PA2020 – Probable transcriptional regulator in Pseudomonas aeruginosa [G3XCU9]

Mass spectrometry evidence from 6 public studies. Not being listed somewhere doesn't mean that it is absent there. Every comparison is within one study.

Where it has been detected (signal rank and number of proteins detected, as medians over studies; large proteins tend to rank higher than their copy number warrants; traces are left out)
- cultured cells (Pseudomonas aeruginosa with Pseudomonas phage WCHPA-P1)  no. 1200 of 3400 (1 study)
- cultured cells (Pseudomonas aeruginosa with Pseudomonas phage phiKZ)  no. 1400 of 3000 (2 studies, 1300 to 1400)
- cultured cells  no. 1900 of 3800 (3 studies, 1300 to 2000)

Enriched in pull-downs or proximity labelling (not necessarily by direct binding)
- probe-labelled, biotin-enriched proteins from Pseudomonas aeruginosa PAO1 cells; heme probe IW02 vs DMSO: 2.7x (n=4)